Title: Phc1 – Polyhomeotic-like protein 1 in Mus musculus

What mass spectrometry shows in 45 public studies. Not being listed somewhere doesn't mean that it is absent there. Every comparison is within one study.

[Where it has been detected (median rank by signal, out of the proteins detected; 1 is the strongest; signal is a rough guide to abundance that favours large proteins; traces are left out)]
- pluripotent stem cells	rank 2300 of 7000 (1 study)
- embryonic stem cells	rank 2600 of 5100 (22 studies, middle half 2200 to 3200)
- somites	rank 3400 of 7800 (1 study)
- anterior presomitic mesoderm	rank 3400 of 7800 (1 study)
- CGR8 cells	rank 3000 of 6000 (1 study)
- posterior presomitic mesoderm	rank 3500 of 7800 (1 study)
- gastruloids	rank 2800 of 5000 (1 study)
- mIMCD3 cells	rank 3200 of 5400 (1 study)
- embryo head	rank 3800 of 7400 (1 study)
- embryo	rank 3900 of 5700 (1 study)
- B cells	rank 4700 of 7500 (1 study)
- ML-1 cells	rank 4600 of 7000 (1 study)
- B16-F10 cells	rank 4800 of 7400 (1 study)
- MIN6 cells	rank 5200 of 8300 (1 study)
- spermatogonia	rank 4900 of 7300 (1 study)
- spermatocytes	rank 4800 of 7000 (1 study)
- hepatoma cells	rank 5500 of 8600 (1 study)
- blood progenitor cells	rank 5700 of 8300 (1 study)
- testis	rank 5800 of 8600 (1 study)
- glomeruli	rank 6800 of 9700 (1 study)

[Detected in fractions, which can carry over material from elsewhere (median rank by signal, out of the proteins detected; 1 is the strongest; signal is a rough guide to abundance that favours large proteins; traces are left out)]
- embryonic stem cells, nucleus	rank 1100 of 6700 (1 study)
- pluripotent stem cells, chromatin	rank 1000 of 5600 (1 study)
- embryonic stem cells, nuclear extract	rank 990 of 3800 (1 study)
- embryonic stem cells, chromatin	rank 1100 of 4200 (3 studies, 890 to 1100)
- early differentiated embryonic stem cells, chromatin	rank 1200 of 4200 (1 study)

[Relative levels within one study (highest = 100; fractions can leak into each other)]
- fractions of neural stem cells: nucleus 100, whole 46, cytosol 26

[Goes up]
- mouse E14Tg2a embryonic stem cells | serum/LIF steady state vs 2iL ground state | 2.2× (n=3)
- mouse E14Tg2a embryonic stem cells | epiblast-like stem cells (72 h) vs 2iL ground state | 2× (n=3)
- mouse E14Tg2a embryonic stem cells | 2iL to serum/LIF for 3 days vs 2iL | 2.1× (n=3)
- mouse E14Tg2a embryonic stem cells | 2iL to serum/LIF for 7 days vs 2iL | 2× (n=3)

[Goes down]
- splenic CD23+ B cells from mice, purified and stimulated in vitro | TLR9 ligand added vs none, in wild-type B cells stimulated with anti-IgM and anti-CD40 | 2× (n=4)
- splenic CD23+ B cells from mice, purified and stimulated in vitro | TLR9 ligand added vs none, in Rock1 knockout B cells stimulated with anti-IgM and anti-CD40 | 2.4× (n=4)
- chromatin purified by SPACE from 46C mouse embryonic stem cells | 2i + LIF medium vs serum + LIF medium | 1.7× (n=2)
- mouse EPP2 pancreatic cancer cells with doxycycline-induced Cas9 | Elp3 knockout vs control, both with 50 nM rapamycin | quantified only in control rapamycin (n=5)
- mouse embryonic stem cell-derived gastruloids | 120 h vs 0 h | 1.8× (n=3)
- sorted male germ cells from mouse testis | zygotene vs leptotene spermatocytes | 1.9× (n=3)
- sorted male germ cells from mouse testis | early pachytene vs zygotene spermatocytes | 3.9× (n=3)
- sorted male germ cells from mouse testis | early diplotene vs late pachytene spermatocytes | 3× (n=3)

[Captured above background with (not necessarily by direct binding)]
- streptavidin pull-downs of nuclear lysates from mouse embryonic stem cells expressing BASU-tagged constructs | CBX7 reader-BASU pull-down vs nuclear BASU alone | 3.4× (n=4)
- streptavidin pull-downs of nuclear lysates from mouse embryonic stem cells expressing BASU-tagged constructs | CBX7-TAF3 dual reader-BASU pull-down vs nuclear BASU alone | 3.8× (n=4)
- streptavidin pull-downs of nuclear lysates from mouse embryonic stem cells expressing BASU-tagged constructs | TAF3 reader-BASU pull-down vs nuclear BASU alone | 3.8× (n=4)
- streptavidin pull-downs from mouse embryonic stem cells stably expressing BirA* fusion proteins | BirA*-LSD1 pull-down vs BirA*-NLS, before retinoic acid | 4× (n=4)
- streptavidin pull-downs from mouse embryonic stem cells stably expressing BirA* fusion proteins | BirA*-LSD1 pull-down vs BirA*-NLS, retinoic acid for 24 h | 2.8× (n=4)
- streptavidin pull-downs from mouse embryonic stem cells stably expressing BirA* fusion proteins | BirA*-LSD1 pull-down vs BirA*-NLS, retinoic acid for 66 h | 6.4× (n=4)
- anti-FLAG pull-downs from nuclear extracts of mouse embryonic stem cells | Flag-SUZ12-L pull-down vs untagged Suz12 knockout | quantified only in SUZ12-L rescue (n=3)
- anti-FLAG pull-downs from nuclear extracts of mouse embryonic stem cells | Flag-SUZ12-S pull-down vs untagged Suz12 knockout | quantified only in SUZ12-S rescue (n=3)
- anti-mAID pull-downs from nuclear extracts of mouse embryonic stem cells with endogenous BRD2-mAID-V5 | BRD2 (anti-mAID) pull-down vs IgG control | quantified only in BRD2 pull-down (n=3)

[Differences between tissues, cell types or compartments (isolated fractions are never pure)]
- mouse neural stem cells | nucleus vs whole cell input | 2.1× higher (n=4)
- mouse neural stem cells | nucleus vs cytosol | 3.6× higher (n=4)

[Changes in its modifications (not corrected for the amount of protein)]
- S619 phosphorylation (Q64028): Erk1-knockout, Erk2-null mouse embryonic stem cells expressing analogue-sensitive Erk2 Q103A and inducible cRAF-ErT2 | 4OHT induction of cRAF-ErT2 (2 h) vs non-induced, both with DMSO | 2× higher (n=3)
- S619 phosphorylation (Q64028): Erk1-knockout, Erk2-null mouse embryonic stem cells expressing analogue-sensitive Erk2 Q103A and inducible cRAF-ErT2 | 1-NM-PP1 vs DMSO pretreatment, both with 4OHT induction | 1.7× lower (n=3)
- S675 phosphorylation (Q64028): Erk1-knockout, Erk2-null mouse embryonic stem cells expressing analogue-sensitive Erk2 Q103A and inducible cRAF-ErT2 | 4OHT induction of cRAF-ErT2 (2 h) vs non-induced, both with DMSO | 1.8× higher (n=3)